S100a10, Protein S100-A10 in Cricetulus griseus

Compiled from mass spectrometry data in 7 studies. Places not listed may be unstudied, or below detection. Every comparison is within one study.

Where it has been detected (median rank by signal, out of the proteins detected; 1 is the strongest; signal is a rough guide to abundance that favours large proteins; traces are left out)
CHO-K1 cells | no. 520 of 3000 (5 studies, 110 to 1400)
CHO-K1GS cells | no. 1100 of 4700 (1 study)
CHO cells | no. 670 of 1200 (1 study)

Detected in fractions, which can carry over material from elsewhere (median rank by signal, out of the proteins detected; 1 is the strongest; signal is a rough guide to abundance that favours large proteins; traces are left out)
CHO cells, culture medium | no. 230 of 1400 (1 study)

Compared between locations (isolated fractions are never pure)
small extracellular vesicles vs microvesicles, late death phase [Cricetulus griseus CHO-K1 cells]: 5.3x lower (n=2)